MSRA, Peptide-methionine (S)-S-oxide reductase in Gallus gallus

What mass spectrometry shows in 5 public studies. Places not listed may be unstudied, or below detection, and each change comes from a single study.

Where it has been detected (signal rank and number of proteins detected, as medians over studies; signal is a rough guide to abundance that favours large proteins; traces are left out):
- liver  rank 1500 of 5300 (1 study)
- brain  rank 3300 of 6300 (1 study)
- DT40 cells  rank 3700 of 6100 (1 study)
- bursa of Fabricius (Gallus gallus with Reticuloendotheliosis virus)  rank 3600 of 5600 (1 study)

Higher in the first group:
- day 15 vs day 1 of chondrogenic culture, in chondrogenic micromass cultures from chicken embryonic limb bud chondroprogenitor cells: 2.9× (n=3)
- day 6 vs day 1 of chondrogenic culture, in chondrogenic micromass cultures from chicken embryonic limb bud chondroprogenitor cells: 2.2× (n=3)